**PMPCA, Alpha-MPP in Gallus gallus**

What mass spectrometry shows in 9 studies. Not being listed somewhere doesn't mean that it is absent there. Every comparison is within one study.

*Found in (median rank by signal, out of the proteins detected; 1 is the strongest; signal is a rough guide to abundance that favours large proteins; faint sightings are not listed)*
liver | rank 590 of 3300 (2 studies, 340 to 840)
DT40 cells | rank 820 of 5100 (2 studies, 720 to 910)
midbrain | rank 1700 of 5800 (1 study)
chondrogenic micromass culture | rank 1700 of 5900 (1 study)
bursa of Fabricius (Gallus gallus with Reticuloendotheliosis virus) | rank 2500 of 5600 (1 study)
brain | rank 2700 of 6300 (1 study)

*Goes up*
day 15 vs day 1 of chondrogenic culture, in chondrogenic micromass cultures from chicken embryonic limb bud chondroprogenitor cells: 1.6x (n=3)

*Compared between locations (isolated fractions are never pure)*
migrasomes (trypsin) vs cell body, in Gallus gallus embryo cells: 1.9x higher (n=2)